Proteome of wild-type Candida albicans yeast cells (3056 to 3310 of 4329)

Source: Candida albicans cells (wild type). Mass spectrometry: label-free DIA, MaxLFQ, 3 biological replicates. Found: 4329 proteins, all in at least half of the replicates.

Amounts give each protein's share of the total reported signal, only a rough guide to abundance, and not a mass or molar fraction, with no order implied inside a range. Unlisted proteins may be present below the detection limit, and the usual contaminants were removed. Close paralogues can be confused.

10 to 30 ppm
ARE2 (O-acyltransferase) [Q59Z52]; ARH2 (NADPH-adrenodoxin reductase) [A0A1D8PH88]; ASF1 (Histone chaperone ASF1) [Q59MV1]; BEM3 (Bem3p) [A0A1D8PLJ2]; BET5 (Trafficking protein particle complex subunit) [Q5AEG6]; BNI1 (Formin BNI1) [Q5AL52]; Ca22chr1A_C [C1_10230c]; CAALFM_C100540CA (Bul1 N-terminal domain-containing protein) [A0A1D8PC83]; CAALFM_C100920WA (C2 domain-containing protein) [Q5ABF8]; CAALFM_C101130WA (Ubiquitin-binding SDF ubiquitin ligase complex subunit) [Q5A933]; CAALFM_C101400CA (Sphinganine kinase) [Q5A905]; CAALFM_C101620CA (Uncharacterized protein) [A0A1D8PCJ0]; CAALFM_C101630WA (NADH:ubiquinone oxidoreductase intermediate-associated protein 30 domain-containing protein) [A0A1D8PCJ4]; CAALFM_C101850CA (RRM domain-containing protein) [Q59T93]; CAALFM_C102720WA (C2H2-type domain-containing protein) [Q5AI92]; CAALFM_C104700CA (Uncharacterized protein) [A0A1D8PDD4]; CAALFM_C104980CA (Cation efflux protein transmembrane domain-containing protein) [A0A1D8PDG5]; CAALFM_C105320CA (Trafficking protein particle complex II-specific subunit 65 IgD3 domain-containing protein) [A0A1D8PDI2]; CAALFM_C106390WA (Ubiquitin carboxyl-terminal hydrolase) [A0A1D8PDR9]; CAALFM_C106700WA (CYK3 C-terminal Ig-like domain-containing protein) [A0A1D8PDW3]; CAALFM_C107100CA (Uncharacterized protein) [A0A1D8PDZ5]; CAALFM_C108140WA (CMP/dCMP-type deaminase domain-containing protein) [A0A1D8PE88]; CAALFM_C108730WA (Conserved oligomeric Golgi complex subunit 5) [A0A1D8PEI0]; CAALFM_C109570WA (Protein arginine methyltransferase NDUFAF7) [Q5APE5]; CAALFM_C110420CA (LDB19 N-terminal domain-containing protein) [Q59NC8]; CAALFM_C110560CA (Uncharacterized protein) [A0A1D8PEX1]; CAALFM_C112140WA (CoA-binding domain-containing protein) [Q5A3M0]; CAALFM_C112480WA (Ribonucleases P/MRP subunit Pop8-like domain-containing protein) [A0A1D8PFE2]; CAALFM_C113130CA (Amino acid permease/ SLC12A domain-containing protein) [Q5AL37].
CAALFM_C200770WA (AMMECR1 domain-containing protein) [Q5AD20]; CAALFM_C201260WA (Transcription factor IIIC 90kDa subunit N-terminal domain-containing protein) [A0A1D8PGE2]; CAALFM_C201660CA (Uncharacterized protein) [Q5ALU9]; CAALFM_C201920CA (Patatin-like phospholipase domain-containing protein CaO19.1504) [Q5AM72]; CAALFM_C203140CA (Carboxylic ester hydrolase) [A0A1D8PGT1]; CAALFM_C203890WA (Uncharacterized protein) [A0A1D8PGZ4]; CAALFM_C203900CA (Ino eighty subunit 1) [A0A1D8PGZ6]; CAALFM_C203910CA (alpha-1,2-Mannosidase) [A0A1D8PH01]; CAALFM_C204130WA (Rpd3L histone deacetylase complex subunit) [A0A1D8PH30]; CAALFM_C205390CA (Uncharacterized protein) [Q59ZE8]; CAALFM_C207860WA (CUE domain-containing protein) [A0A1D8PI66]; CAALFM_C207910CA (Uncharacterized protein) [A0A1D8PI02]; CAALFM_C208200WA (Uncharacterized protein) [A0A1D8PI34]; CAALFM_C208900WA (Uncharacterized protein) [A0A1D8PIC2]; CAALFM_C209250WA (Uncharacterized protein) [Q59X45]; CAALFM_C209960WA (Sulfurtransferase) [A0A1D8PIJ8]; CAALFM_C210200WA (Dolichyl-diphosphooligosaccharide--protein glycosyltransferase subunit OST2) [A0A1D8PIN6]; CAALFM_C300570CA (Phosphatase) [Q5A7R0]; CAALFM_C300630WA (RAVE complex protein Rav1 C-terminal domain-containing protein) [Q5A7S2]; CAALFM_C300730WA (PUM-HD domain-containing protein) [A0A1D8PJ46]; CAALFM_C301680CA (Uncharacterized protein) [A0A1D8PJ88]; CAALFM_C302080WA (Protein transport protein SEC23) [A0A1D8PJC6]; CAALFM_C302140CA (Mannan endo-1,6-alpha-mannosidase) [A0A1D8PJF0]; CAALFM_C302670WA (C3H1-type domain-containing protein) [Q5AEK9]; CAALFM_C303100CA (Transcriptional coactivator HFI1/ADA1) [Q5AEG1]; CAALFM_C303740WA (Uncharacterized protein) [Q59SS6]; CAALFM_C303770CA (Uncharacterized protein) [Q59SS9]; CAALFM_C303860WA (Mg-dependent acid phosphatase) [Q59SU0]; CAALFM_C303920WA (Uncharacterized protein) [A0A1D8PJT6].
CAALFM_C304460WA (Uncharacterized protein) [Q5ANK4]; CAALFM_C305680WA (Ubiquitin-conjugating enzyme E2 6) [A0A1D8PKG7]; CAALFM_C400060WA (glutathione-specific gamma-glutamylcyclotransferase) [A0A1D8PL00]; CAALFM_C400500WA (HECT-type E3 ubiquitin transferase) [A0A1D8PL41]; CAALFM_C400800WA (Non-structural maintenance of chromosomes element 4) [A0A1D8PL51]; CAALFM_C401280CA (SURP motif domain-containing protein) [A0A1D8PL91]; CAALFM_C401420WA (Uncharacterized protein) [A0A1D8PLA2]; CAALFM_C402170CA (Hydrolase) [Q5AMS2]; CAALFM_C402460WA (ER lumen protein-retaining receptor) [Q5AF52]; CAALFM_C403050CA (Gly-Xaa carboxypeptidase) [A0A1D8PLQ3]; CAALFM_C403140CA (Elongator complex protein 5) [Q5AFD1]; CAALFM_C405740CA (DNA-binding E3 ubiquitin-protein ligase) [A0A1D8PME5]; CAALFM_C405790WA (Transport protein particle complex II subunit) [A0A1D8PME8]; CAALFM_C406240WA (Uncharacterized protein) [Q5A1A5]; CAALFM_C406940CA (Uncharacterized protein) [A0A1D8PMQ7]; CAALFM_C407240WA (Late Golgi vesicles protein) [A0A1D8PMT7]; CAALFM_C500170WA (UspA domain-containing protein) [A0A1D8PMV1]; CAALFM_C501730WA (Uncharacterized protein) [A0A1D8PN86]; CAALFM_C502390CA (Derlin) [A0A1D8PNE9]; CAALFM_C502410CA (Uncharacterized protein) [A0A1D8PNG1]; CAALFM_C502500CA (PUM-HD domain-containing protein) [A0A1D8PNF9]; CAALFM_C502740WA (Oxidoreductase) [Q5AG85]; CAALFM_C503150WA (Serine/threonine protein kinase) [A0A1D8PNM0]; CAALFM_C503370CA (Mlc2p) [Q59QT1]; CAALFM_C503530CA (Ubiquinone-binding protein) [A0A1D8PNQ2]; CAALFM_C504320CA (F-box domain-containing protein) [Q5AKA2]; CAALFM_C504410CA (pH-response transcription factor pacC/RIM101) [A0A1D8PNY3]; CAALFM_C504420WA (Phospholipid scramblase) [A0A1D8PNY1]; CAALFM_C504840CA (Uncharacterized protein) [A0A1D8PP30].
CAALFM_C600360CA (Mitochondrial intermembrane space cysteine motif-containing protein MIX23) [A0A1D8PPE1]; CAALFM_C600500CA (NEDD8-activating enzyme E1 catalytic subunit) [A0A1D8PPC6]; CAALFM_C600660CA (ADF-H domain-containing protein) [A0A1D8PPG2]; CAALFM_C600920WA (Mic17p) [Q59WV9]; CAALFM_C602310WA (Deubiquitination module subunit) [A0A1D8PPU7]; CAALFM_C602900CA (Putative lipoate-protein ligase A) [A0A1D8PQ09]; CAALFM_C603290WA (Zinc finger PHD-type domain-containing protein) [A0A1D8PQ51]; CAALFM_C603310WA (L domain-like protein) [A0A1D8PQ49]; CAALFM_C604550CA (STAS domain-containing protein) [Q59RH2]; CAALFM_C700230WA (Amino acid transporter transmembrane domain-containing protein) [A0A1D8PQK4]; CAALFM_C701570CA (Uncharacterized protein) [Q5AGW9]; CAALFM_C701700WA (Uncharacterized protein) [Q5AGY4]; CAALFM_C702450WA (Uncharacterized protein) [A0A1D8PR36]; CAALFM_C703260CA (Peroxisomal membrane protein 4) [Q5A5F3]; CAALFM_C704000WA (F-box domain-containing protein) [A0A1D8PRH7]; CAALFM_C704090CA (AB hydrolase-1 domain-containing protein) [A0A1D8PRJ0]; CAALFM_CR00690CA (Uncharacterized protein) [A0A1D8PRS1]; CAALFM_CR01130WA (WDR59/RTC1-like RING zinc finger domain-containing protein) [Q5A887]; CAALFM_CR01570WA (peptidyl-tRNA hydrolase) [Q5A9C1]; CAALFM_CR02930WA (Uncharacterized protein) [A0A1D8PSB8]; CAALFM_CR04870CA (Aldehyde dehydrogenase domain-containing protein) [A0A1D8PSW6]; CAALFM_CR06090WA (Target of rapamycin complex subunit LST8) [Q59V90]; CAALFM_CR08280WA (U6 snRNA phosphodiesterase) [Q5A371]; CAALFM_CR08330WA (Uncharacterized protein) [Q5A363]; CAALFM_CR08400CA (Small ribosomal subunit protein uS13m) [Q5A357]; CAALFM_CR08440WA (Uncharacterized protein) [Q5A350]; CAALFM_CR08980CA (Protein SCD5) [A0A1D8PTW8]; CAALFM_CR10040WA (Uncharacterized protein) [A0A1D8PU53]; CAALFM_CR10230WA (AHC1-like C2H2 zinc-finger domain-containing protein) [A0A1D8PU55].
CAALFM_CR10260WA (rRNA methyltransferase 2, mitochondrial) [A0A1D8PU64]; CDC5 (Serine/threonine-protein kinase) [Q5ABG0]; CGR1 (Cell growth-regulated gene 1 protein) [P56553]; CHO1 (CDP-diacylglycerol--serine O-phosphatidyltransferase) [A0A1D8PF32]; CNT (Cntp) [A0A1D8PHJ7]; CRP1 (Crp1p) [A0A1D8PEI4]; CTR86 (Ataxin-10 homolog) [Q5AGE5]; CWC26 (Pre-mRNA-splicing factor CWC26) [Q5AL13]; DAL1 (Allantoinase) [Q5A7L5]; DAL81 (Dal81p) [Q5A876]; DAP1 (Dap1p) [Q5A6R5]; DNF3 (Phospholipid-transporting ATPase) [A0A1D8PLQ7]; DUG3 (Glutamine amidotransferase subunit) [Q5A5C1]; ECM331 (Cell surface GPI-anchored protein ECM33) [Q5AGC4]; EFR3 (Protein EFR3) [Q5APG7]; ENA2 (P-type Na(+) transporter) [Q5ABA1]; FGR50 (Fgr50p) [A0A1D8PT71]; FMP27 (Fmp27p) [A0A1D8PPN8]; GCN2 (non-specific serine/threonine protein kinase) [A0A1D8PQT9]; GCN5 (Histone acetyltransferase GCN5) [Q59PZ5]; GEM1 (Mitochondrial Rho GTPase 1) [Q5ABR2]; GIT1 (Glycerophosphoinositol permease 1) [Q59Q30]; GON7 (EKC/KEOPS complex subunit GON7) [Q59W04]; GRE2 (Gre2p) [A0A1D8PHQ6]; GWT1 (GPI-anchored wall transfer protein 1) [Q873N2]; GYP7 (Oxidant-induced cell-cycle arrest protein 5) [A0A1D8PRC8]; HAP31 (Hap31p) [Q5A6N7]; HEM14 (Protoporphyrinogen oxidase) [A0A1D8PEF0]; HEX3 (SUMO-targeted ubiquitin ligase complex subunit) [Q5ALN5].
HGT2 (Hgt2p) [Q59VZ0]; HPD1 (3-hydroxyisobutyrate dehydrogenase) [A0A1D8PQ07]; HSL1 (Serine/threonine-protein kinase HSL1) [Q5AG71]; HSP31 (Hsp31p) [Q59VZ4]; HST7 (Serine/threonine-protein kinase STE7 homolog) [Q5A6T5]; IFE1 (Dehydrogenase) [A0A1D8PDC5]; IFM1 (Translation initiation factor IF-2, mitochondrial) [Q5A5B3]; IHD2 (Ihd2p) [Q5ABE9]; INO4 (Ino4p) [A0A1D8PH18]; KIN28 ([RNA-polymerase]-subunit kinase) [Q5AAS1]; LAP4 (Lap4p) [A0A1D8PNQ9]; LCB4 (Sphinganine kinase) [Q5A3L3]; LCL3 (Probable endonuclease LCL3) [Q5AKW3]; MAD1 (Spindle assembly checkpoint component MAD1) [Q59PD6]; MDM36 (Uncharacterized protein) [A0A1D8PT47]; MEA1 (Mea1p) [Q5ANI4]; MED20 (Mediator of RNA polymerase II transcription subunit 20) [A0A1D8PLN4]; MED9 (Mediator of RNA polymerase II transcription subunit 9) [A0A1D8PRH8]; MFG1 (Morphogenetic regulator of filamentous growth protein 1) [Q59Y46]; MLH1 (Mismatch repair ATPase) [Q59SL0]; MNN12 (Putative alpha-1,3-mannosyltransferase MNN12) [Q5APQ8]; MNN21 (Alpha-1,2-mannosyltransferase MNN21) [Q59KJ7]; MRP17 (Small ribosomal subunit protein bS6m) [Q5A4Z9]; MRR1 (Multidrug resistance regulator 1) [Q5A4G2]; MUC1 (Muc1p) [A0A1D8PL32]; MVP1 (Sorting nexin MVP1) [Q3MPQ4]; NEO1 (Phospholipid-transporting ATPase) [A0A1D8PDD2]; NRM1 (Nrm1p) [A0A1D8PCB2]; NSG2 (Uncharacterized protein) [A0A1D8PJM6].
NUS1 (ditrans,polycis-polyprenyl diphosphate synthase [(2E,6E)-farnesyldiphosphate specific]) [Q5ANE0]; OGG1 (DNA-(apurinic or apyrimidinic site) lyase) [A0A1D8PRH2]; ORC4 (Origin recognition complex subunit 4) [A0A1D8PNC0]; PDK2 (Protein-serine/threonine kinase) [A0A1D8PTU9]; PEX17 (Pex17p) [A0A1D8PI79]; PEX6 (Peroxisomal ATPase PEX6) [Q59ZE6]; PHO13 (4-nitrophenylphosphatase) [A0A1D8PIG2]; PHO91 (Pho91p) [Q59VZ6]; PIKA (Phosphatidylinositol 4-kinase PIK1a) [Q9UW24]; PPR1 (Ppr1p) [A0A1D8PP34]; PRC2 (Carboxypeptidase) [A0A1D8PN69]; PRK1 (Actin-regulating kinase PRK1) [Q5A961]; PSF1 (DNA replication complex GINS protein PSF1) [Q59S42]; RAD3 (DNA 5'-3' helicase) [A0A1D8PQH0]; RIB2 (tRNA pseudouridine(32) synthase) [A0A1D8PND6]; ROT2 (Glucosidase II subunit alpha) [Q5A4X3]; RPM2 (Ribonuclease P) [A0A1D8PDF0]; RXT3 (Rxt3p) [A0A1D8PHC7]; SAM37 (SAM complex subunit) [Q5ALP4]; SCS3 (Acyl-coenzyme A diphosphatase SCS3) [A0A1D8PM16]; SEC12 (Guanine nucleotide-exchange factor SEC12) [A0A1D8PPP9]; SEO1 (Permease) [A0A1D8PTA4]; SHY1 (SURF1-like protein) [Q5APC5]; SIT1 (Siderophore transporter) [Q5A2T6]; SLP3 (Band 7 domain-containing protein) [A0A1D8PTU3]; SMC5 (Structural maintenance of chromosomes protein 5) [Q59UE8]; SMI1B (Smi1bp) [A0A1D8PK79]; SPC25 (Probable kinetochore protein SPC25) [Q59PT6]; SPC98 (Spindle pole body component) [A0A1D8PS42].
SPT20 (Transcription factor SPT20) [Q5A2B9]; SRB7 (Mediator of RNA polymerase II transcription subunit 21) [Q5ACU4]; SRO77 (Rab GTPase-binding protein) [Q59RK1]; SSN3 (Serine/threonine-protein kinase SSN3) [Q5AHK2]; SWD2 (WD-repeat containing protein) [Q59PV3]; SWR1 (Helicase SWR1) [Q59U81]; SYF1 (Pre-mRNA-splicing factor SYF1) [A0A1D8PMK6]; TOM6 (Tom6p) [A0A1D8PJC1]; TOS4 (Tos4p) [A0A1D8PF67]; TPT1 (2'-phosphotransferase) [Q5A7N4]; TRY2 (Transcriptional regulator of yeast form adherence 2) [Q59LX5]; TSM1 (Transcription initiation factor TFIID subunit 2) [A0A1D8PQF6]; UBP13 (Ubiquitin carboxyl-terminal hydrolase) [A0A1D8PG89]; VPS35 (Vacuolar protein sorting-associated protein 35) [Q59T42]; VRP1 (Vrp1p) [A0A1D8PI26]; YAE1 (Protein YAE1) [Q9P840]; YCG1 (Condensin subunit) [A0A1D8PJE8]; YOS9 (Protein OS-9 homolog) [Q5ACR4]; ZCF1 [A0A1D8PJJ7]; ZDS1 (Zds1p) [A0A1D8PM39].

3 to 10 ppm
ARP1 (Centractin) [Q59QT2]; BUD2 (GTPase activating protein BUD2) [Q5A506]; CAALFM_C100530CA (Bul1 N-terminal domain-containing protein) [Q5ABB5]; CAALFM_C111610CA (AB hydrolase-1 domain-containing protein) [A0A1D8PFA3]; CAALFM_C207640WA (SH3 domain-containing protein) [Q59U90]; CAALFM_C401310WA (Uncharacterized protein) [A0A1D8PL88]; CAALFM_C404120CA (TFIIH/NER complex subunit) [A0A1D8PLZ6]; CAALFM_C406290WA (Chromatin DNA-binding EKC/KEOPS complex subunit) [A0A1D8PMJ7]; CAALFM_C500550CA (Uncharacterized protein) [Q5A512]; CAALFM_C505000CA (Lipase) [A0A1D8PP40]; CAALFM_C505200CA (Uncharacterized protein) [A0A1D8PP60]; CAALFM_CR10800CA (Uncharacterized protein) [A0A1D8PUA3]; CAC1 (Uncharacterized protein) [A0A1D8PLL1]; CHA1 (L-serine ammonia-lyase) [A0A1D8PGA8]; CWT1 (Cwt1p) [Q59M50]; GPI14 (GPI mannosyltransferase 1) [Q5AMR5]; HGT19 (Hgt19p) [Q5A7L9]; HOS2 (Histone deacetylase) [A0A1D8PJ17]; HST1 (NAD-dependent protein deacetylase HST1) [Q5AQ47]; IFD6 (Ifd6p) [A0A1D8PD78].
IRE1 (non-specific serine/threonine protein kinase) [A0A1D8PE76]; LSM8 (LSM2-LSM8 complex subunit LSM8) [A0A1D8PNJ9]; MED8 (Mediator of RNA polymerase II transcription subunit 8) [Q59TD3]; NUP (Purine nucleoside permease) [Q5AGW8]; PRP11 (U1-type domain-containing protein) [Q5APP1]; PTC6 (Type 2C protein phosphatase) [Q59MW1]; RAD18 (Postreplication repair E3 ubiquitin-protein ligase RAD18) [Q5A4N5]; SEC9 (Protein transport protein SEC9) [Q59XP0]; SQS1 (Protein SQS1) [Q59UG4]; SWC5 (SWR1-complex protein 5) [Q5A8H7]; VPS9 (Guanine nucleotide exchange factor) [A0A1D8PPY0]; ZFU2 (Zfu2p) [A0A1D8PKQ8].